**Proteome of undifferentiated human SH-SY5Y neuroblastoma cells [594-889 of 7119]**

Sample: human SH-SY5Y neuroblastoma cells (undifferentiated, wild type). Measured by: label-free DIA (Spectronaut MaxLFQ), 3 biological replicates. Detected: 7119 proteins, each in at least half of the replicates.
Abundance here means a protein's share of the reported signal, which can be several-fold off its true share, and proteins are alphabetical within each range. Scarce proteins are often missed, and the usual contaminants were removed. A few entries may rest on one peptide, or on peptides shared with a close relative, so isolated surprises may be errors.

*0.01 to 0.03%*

| Gene name | Protein name |
| --- | --- |
| A0A1W2PNV4 | Actin-related protein 2/3 complex subunit 1A |
| AARS1 | Alanine--tRNA ligase, cytoplasmic |
| ACAA2 | 3-ketoacyl-CoA thiolase, mitochondrial |
| ACADM | Medium-chain specific acyl-CoA dehydrogenase, mitochondrial |
| ACAT1 | Acetyl-CoA acetyltransferase, mitochondrial |
| ACP1 | Low molecular weight phosphotyrosine protein phosphatase |
| ACTR1A | Alpha-centractin |
| AIMP1 | Aminoacyl tRNA synthase complex-interacting multifunctional protein 1 |
| AK2 | Adenylate kinase 2, mitochondrial |
| ALDH2 | Aldehyde dehydrogenase, mitochondrial |
| ALDH7A1 | Alpha-aminoadipic semialdehyde dehydrogenase |
| ALDH9A1 | 4-trimethylaminobutyraldehyde dehydrogenase |
| ALKBH4 | Alpha-ketoglutarate-dependent dioxygenase alkB homolog 4 |
| AP3B1 | AP-3 complex subunit beta-1 |
| APEH | Acylamino-acid-releasing enzyme |
| API5 | Apoptosis inhibitor 5 |
| APMAP | Adipocyte plasma membrane-associated protein |
| ARCN1 | Coatomer subunit delta |
| ARF5 | ADP-ribosylation factor 5 |
| ARPC5 | Actin-related protein 2/3 complex subunit 5 |
| ASNS | Asparagine synthetase [glutamine-hydrolyzing] |
| ATP5ME | ATP synthase F(0) complex subunit e, mitochondrial |
| ATP5PB | ATP synthase peripheral stalk subunit b, mitochondrial |
| ATP6V1B2 | V-type proton ATPase subunit B, brain isoform |
| ATXN10 | Ataxin-10 |
| BAZ1B | Tyrosine-protein kinase BAZ1B |
| BCLAF1 | Bcl-2-associated transcription factor 1 |
| BLMH | Bleomycin hydrolase |
| BSG | Basigin |
| BUB3 | Mitotic checkpoint protein BUB3 |
| BZW1 | eIF5-mimic protein 2 |
| CALD1 | Caldesmon |
| CAPZA2 | F-actin-capping protein subunit alpha-2 |
| CAPZB | F-actin-capping protein subunit beta |
| CBX1 | Chromobox protein homolog 1 |
| CDC42 | Cell division control protein 42 homolog |
| CDC5L | Cell division cycle 5-like protein |
| CDH2 | Cadherin-2 |
| CDK1 | Cyclin-dependent kinase 1 |
| CDKN2C | Cyclin-dependent kinase 4 inhibitor C |
| CHD1L | Chromodomain-helicase-DNA-binding protein 1-like |
| CHD4 | Chromodomain-helicase-DNA-binding protein 4 |
| CLIC4 | Chloride intracellular channel protein 4 |
| COPB2 | Coatomer subunit beta' |
| COX6B1 | Cytochrome c oxidase subunit 6B1 |
| COX6C | Cytochrome c oxidase subunit 6C |
| COX7A2 | Cytochrome c oxidase subunit 7A2, mitochondrial |
| CPNE3 | Copine-3 |
| CPSF6 | Cleavage and polyadenylation specificity factor subunit 6 |
| CRKL | Crk-like protein |
| CSTB | Cystatin-B |
| CTBP1 | C-terminal-binding protein 1 |
| CYFIP1 | Cytoplasmic FMR1-interacting protein 1 |
| CYRIB | CYFIP-related Rac1 interactor B |
| DAD1 | Dolichyl-diphosphooligosaccharide--protein glycosyltransferase subunit DAD1 |
| DCTPP1 | dCTP pyrophosphatase 1 |
| DDT | D-dopachrome decarboxylase |
| DDX42 | ATP-dependent RNA helicase DDX42 |
| DDX46 | Probable ATP-dependent RNA helicase DDX46 |
| DDX6 | Probable ATP-dependent RNA helicase DDX6 |
| DLAT | Dihydrolipoyllysine-residue acetyltransferase component of pyruvate dehydrogenase complex, mitochondrial |
| DLD | Dihydrolipoyl dehydrogenase, mitochondrial |
| DNAJA1 | DnaJ homolog subfamily A member 1 |
| DNAJB11 | DnaJ homolog subfamily B member 11 |
| DNM1 | Dynamin-1 |
| DNM1L | Dynamin-1-like protein |
| DNM2 | Dynamin-2 |
| DPM1 | Dolichol-phosphate mannosyltransferase subunit 1 |
| DYNLL1 | Dynein light chain 1, cytoplasmic |
| DYNLRB1 | Dynein light chain roadblock-type 1 |
| EDF1 | Endothelial differentiation-related factor 1 |
| EEF1A2 | Elongation factor 1-alpha 2 |
| EEF1B2 | Elongation factor 1-beta |
| EIF1B | Eukaryotic translation initiation factor 1b |
| EIF3D | Eukaryotic translation initiation factor 3 subunit D |
| EIF3E | Eukaryotic translation initiation factor 3 subunit E |
| EIF3F | Eukaryotic translation initiation factor 3 subunit F |
| EIF3H | Eukaryotic translation initiation factor 3 subunit H |
| EIF3I | Eukaryotic translation initiation factor 3 subunit I |
| EIF3K | Eukaryotic translation initiation factor 3 subunit K |
| ELMO1 | Engulfment and cell motility protein 1 |
| ENO2 | Gamma-enolase |
| ENY2 | Transcription and mRNA export factor ENY2 |
| ETFB | Electron transfer flavoprotein subunit beta |
| EWSR1 | RNA-binding protein EWS |
| FABP5 | Fatty acid-binding protein 5 |
| FARSA | Phenylalanine--tRNA ligase alpha subunit |
| FBL | rRNA 2'-O-methyltransferase fibrillarin |
| FDPS | Farnesyl pyrophosphate synthase |
| FKBP10 | Peptidyl-prolyl cis-trans isomerase FKBP10 |
| FKBP1A | Peptidyl-prolyl cis-trans isomerase FKBP1A |
| FKBP1B | Peptidyl-prolyl cis-trans isomerase FKBP1B |
| FLNB | Filamin-B |
| FLNC | Filamin-C |
| FTSJ3 | pre-rRNA 2'-O-ribose RNA methyltransferase FTSJ3 |
| FUBP3 | Far upstream element-binding protein 3 |
| FXR1 | RNA-binding protein FXR1 |
| G3BP1 | Ras GTPase-activating protein-binding protein 1 |
| G3BP2 | Ras GTPase-activating protein-binding protein 2 |
| G6PD | Glucose-6-phosphate 1-dehydrogenase |
| GARS1 | Glycine--tRNA ligase |
| GCN1 | Stalled ribosome sensor GCN1 |
| GLOD4 | Glyoxalase domain-containing protein 4 |
| GMPS | GMP synthase [glutamine-hydrolyzing] |
| GNG8 | Guanine nucleotide-binding protein G(I)/G(S)/G(O) subunit gamma-8 |
| GTF3C5 | General transcription factor 3C polypeptide 5 |
| H1-0 | Histone H1.0 |
| HACD3 | Very-long-chain (3R)-3-hydroxyacyl-CoA dehydratase 3 |
| HARS1 | Histidine--tRNA ligase, cytoplasmic |
| HDLBP | Vigilin |
| HK1 | Hexokinase-1 |
| HM13 | Signal peptide peptidase |
| HMGN3 | Isoform of Q15651, High mobility group nucleosome-binding domain-containing protein 3 |
| HP1BP3 | Heterochromatin protein 1-binding protein 3 |
| HPCAL1 | Hippocalcin-like protein 1 |
| IARS2 | Isoleucine--tRNA ligase, mitochondrial |
| IDH1 | Isocitrate dehydrogenase [NADP] cytoplasmic |
| IQGAP1 | Ras GTPase-activating-like protein IQGAP1 |
| IRGQ | Immunity-related GTPase family Q protein |
| ITPR2 | Inositol 1,4,5-trisphosphate-gated calcium channel ITPR2 |
| JPT2 | Jupiter microtubule associated homolog 2 |
| KIF5C | Kinesin heavy chain isoform 5C |
| KTN1 | Kinectin |
| LANCL1 | Glutathione S-transferase LANCL1 |
| LIMA1 | LIM domain and actin-binding protein 1 |
| LMAN2 | Vesicular integral-membrane protein VIP36 |
| LONP1 | Isoform of P36776, Lon protease homolog, mitochondrial |
| LSM4 | U6 snRNA-associated Sm-like protein LSm4 |
| LSM8 | U6 snRNA-associated Sm-like protein LSm8 |
| LYPLA2 | Acyl-protein thioesterase 2 |
| MANF | Mesencephalic astrocyte-derived neurotrophic factor |
| MAP1LC3A | Microtubule-associated protein 1 light chain 3 alpha |
| MAP4 | Isoform of P27816, Microtubule-associated protein |
| MAPK1 | Mitogen-activated protein kinase 1 |
| MAT2B | Methionine adenosyltransferase 2 subunit beta |
| MCM4 | DNA replication licensing factor MCM4 |
| MCM5 | DNA replication licensing factor MCM5 |
| MCM7 | DNA replication licensing factor MCM7 |
| MPST | 3-mercaptopyruvate sulfurtransferase |
| MRPL57 | Large ribosomal subunit protein mL63 |
| MSI2 | RNA-binding protein Musashi homolog 2 |
| MYBBP1A | Myb-binding protein 1A |
| MYCBP | c-Myc-binding protein |
| MYEF2 | Isoform of Q9P2K5, Myelin expression factor 2 |
| MYG1 | MYG1 exonuclease |
| NAMPT | Nicotinamide phosphoribosyltransferase |
| NARS1 | Asparagine--tRNA ligase, cytoplasmic |
| NAXE | NAD(P)H-hydrate epimerase |
| NDUFB10 | NADH dehydrogenase [ubiquinone] 1 beta subcomplex subunit 10 |
| NDUFS3 | NADH dehydrogenase [ubiquinone] iron-sulfur protein 3, mitochondrial |
| NEDD4 | E3 ubiquitin-protein ligase NEDD4 |
| NIPSNAP1 | Protein NipSnap homolog 1 |
| NME3 | Nucleoside diphosphate kinase 3 |
| NOLC1 | Nucleolar and coiled-body phosphoprotein 1 |
| NOP56 | Nucleolar protein 56 |
| NSF | Vesicle-fusing ATPase |
| NSUN2 | RNA cytosine C(5)-methyltransferase NSUN2 |
| NUDT5 | ADP-sugar pyrophosphatase |
| NUP93 | Nuclear pore complex protein Nup93 |
| OXSR1 | Serine/threonine-protein kinase OSR1 |
| PAK2 | Serine/threonine-protein kinase PAK 2 |
| PCNP | PEST proteolytic signal-containing nuclear protein |
| PDCD6 | Programmed cell death protein 6 |
| PDCD6IP | Programmed cell death 6-interacting protein |
| PDHA1 | Pyruvate dehydrogenase E1 component subunit alpha, somatic form, mitochondrial |
| PDHB | Pyruvate dehydrogenase E1 component subunit beta, mitochondrial |
| PFAS | Phosphoribosylformylglycinamidine synthase |
| PFDN6 | Prefoldin subunit 6 |
| PGAM5 | Serine/threonine-protein phosphatase PGAM5, mitochondrial |
| PGM1 | Phosphoglucomutase-1 |
| PGRMC1 | Membrane-associated progesterone receptor component 1 |
| PI4KA | Phosphatidylinositol 4-kinase alpha |
| PICK1 | PRKCA-binding protein |
| PLEC | Plectin |
| PLIN3 | Perilipin-3 |
| PLXNA1 | Plexin-A1 |
| PNP | Purine nucleoside phosphorylase |
| PPAT | Amidophosphoribosyltransferase |
| PPIH | Peptidyl-prolyl cis-trans isomerase H |
| PPM1G | Protein phosphatase 1G |
| PRMT1 | Protein arginine N-methyltransferase 1 |
| PRMT5 | Protein arginine N-methyltransferase 5 |
| PRPF19 | Pre-mRNA-processing factor 19 |
| PRPF8 | Pre-mRNA-processing-splicing factor 8 |
| PSAT1 | Phosphoserine aminotransferase |
| PSMA4 | Proteasome subunit alpha type-4 |
| PSMA5 | Proteasome subunit alpha type-5 |
| PSMB1 | Proteasome subunit beta type-1 |
| PSMB6 | Proteasome subunit beta type-6 |
| PSMD12 | 26S proteasome non-ATPase regulatory subunit 12 |
| PSMD14 | 26S proteasome non-ATPase regulatory subunit 14 |
| PSMD2 | 26S proteasome non-ATPase regulatory subunit 2 |
| PSMD3 | 26S proteasome non-ATPase regulatory subunit 3 |
| PSMD4 | Isoform of P55036, 26S proteasome non-ATPase regulatory subunit 4 |
| PSMD6 | 26S proteasome non-ATPase regulatory subunit 6 |
| PSMD7 | 26S proteasome non-ATPase regulatory subunit 7 |
| PSMF1 | Isoform of Q92530, Proteasome inhibitor PI31 subunit |
| PSPH | Phosphoserine phosphatase |
| PUF60 | Poly(U)-binding-splicing factor PUF60 |
| QARS1 | Glutamine--tRNA ligase |
| RAB10 | Ras-related protein Rab-10 |
| RAB11A | Ras-related protein Rab-11A |
| RAB13 | Ras-related protein Rab-13 |
| RAB1B | Ras-related protein Rab-1B |
| RAD50 | DNA repair protein RAD50 |
| RAP1B | Ras-related protein Rap-1b |
| RBM14 | RNA-binding protein 14 |
| RBM25 | RNA-binding protein 25 |
| RBM3 | RNA-binding protein 3 |
| RBM39 | RNA-binding protein 39 |
| RCC1 | Regulator of chromosome condensation |
| RDH13 | Retinol dehydrogenase 13 |
| RECQL | ATP-dependent DNA helicase Q1 |
| RHEB | GTP-binding protein Rheb |
| RNH1 | Ribonuclease inhibitor |
| RPA3 | Replication protein A 14 kDa subunit |
| RPL14 | Large ribosomal subunit protein eL14 |
| RPL34 | Large ribosomal subunit protein eL34 |
| RPL36A | Large ribosomal subunit protein eL42 |
| RPN2 | Dolichyl-diphosphooligosaccharide--protein glycosyltransferase subunit 2 |
| RPS17 | Small ribosomal subunit protein eS17 |
| RPS24 | Small ribosomal subunit protein eS24 |
| RPS8 | Small ribosomal subunit protein eS8 |
| RTRAF | RNA transcription, translation and transport factor protein |
| SAE1 | SUMO-activating enzyme subunit 1 |
| SAFB | Scaffold attachment factor B1 |
| SAR1A | Small COPII coat GTPase SAR1A |
| SARS1 | Serine--tRNA ligase, cytoplasmic |
| SART3 | Isoform of Q15020, Squamous cell carcinoma antigen recognized by T-cells 3 |
| SCRN1 | Secernin-1 |
| SEC11A | Signal peptidase complex catalytic subunit SEC11A |
| SEPTIN3 | Neuronal-specific septin-3 |
| SF3A3 | Splicing factor 3A subunit 3 |
| SF3B6 | Splicing factor 3B subunit 6 |
| SFXN1 | Sideroflexin-1 |
| SLC25A13 | Electrogenic aspartate/glutamate antiporter SLC25A13, mitochondrial |
| SLIRP | SRA stem-loop-interacting RNA-binding protein, mitochondrial |
| SMARCA4 | SWI/SNF-related matrix-associated actin-dependent regulator of chromatin subfamily A member 4 |
| SMARCC1 | SWI/SNF complex subunit SMARCC1 |
| SMC2 | Structural maintenance of chromosomes protein 2 |
| SNX3 | Sorting nexin-3 |
| SNX8 | Sorting nexin-8 |
| SRM | Spermidine synthase |
| SRRM2 | Serine/arginine repetitive matrix protein 2 |
| SRRT | Serrate RNA effector molecule homolog |
| SSR4 | Translocon-associated protein subunit delta |
| STOML2 | Stomatin-like protein 2, mitochondrial |
| STRAP | Serine-threonine kinase receptor-associated protein |
| STT3A | Dolichyl-diphosphooligosaccharide--protein glycosyltransferase subunit STT3A |
| TARDBP | TAR DNA-binding protein 43 |
| TBCB | Tubulin-folding cofactor B |
| TCOF1 | Treacle protein |
| TFG | Protein TFG |
| TFRC | Transferrin receptor protein 1 |
| THOC2 | THO complex subunit 2 |
| THRAP3 | Thyroid hormone receptor-associated protein 3 |
| TIMP3 | Metalloproteinase inhibitor 3 |
| TMA7 | Translation machinery-associated protein 7 |
| TMSB10 | Thymosin beta-10 |
| TMX1 | Thioredoxin-related transmembrane protein 1 |
| TOMM20 | Mitochondrial import receptor subunit TOM20 homolog |
| TOMM22 | Mitochondrial import receptor subunit TOM22 homolog |
| TOMM70 | Mitochondrial import receptor subunit TOM70 |
| TOP1 | DNA topoisomerase 1 |
| TOP2B | DNA topoisomerase 2-beta |
| TPR | Nucleoprotein TPR |
| TRA2B | Transformer-2 protein homolog beta |
| TRMT112 | Multifunctional methyltransferase subunit TRM112-like protein |
| TSN | Translin |
| TUBB2B | Tubulin beta-2B chain |
| TUBG1 | Tubulin gamma-1 chain |
| TXN | Thioredoxin |
| TXNDC12 | Thioredoxin domain-containing protein 12 |
| TXNL1 | Thioredoxin-like protein 1 |
| TXNRD1 | Thioredoxin reductase 1, cytoplasmic |
| TYMS | Thymidylate synthase |
| U2SURP | U2 snRNP-associated SURP motif-containing protein |
| UBAP2L | Ubiquitin-associated protein 2-like |
| UBE2K | Ubiquitin-conjugating enzyme E2 K |
| UBE2M | NEDD8-conjugating enzyme Ubc12 |
| UBE2T | Ubiquitin-conjugating enzyme E2 T |
| UBLCP1 | Ubiquitin-like domain-containing CTD phosphatase 1 |
| UBQLN1 | Ubiquilin-1 |
| UBXN1 | UBX domain-containing protein 1 |
| UFD1 | Ubiquitin recognition factor in ER-associated degradation protein 1 |
| UMPS | Uridine 5'-monophosphate synthase |
| UQCRFS1 | Cytochrome b-c1 complex subunit Rieske, mitochondrial |
| VPS26A | Vacuolar protein sorting-associated protein 26A |
| VPS35 | Vacuolar protein sorting-associated protein 35 |
| VTA1 | Vacuolar protein sorting-associated protein VTA1 homolog |
| WDR36 | WD repeat-containing protein 36 |
| XPO1 | Exportin-1 |
| XPOT | Exportin-T |
| XRN2 | 5'-3' exoribonuclease 2 |
| YARS1 | Tyrosine--tRNA ligase, cytoplasmic |
| YWHAH | 14-3-3 protein eta |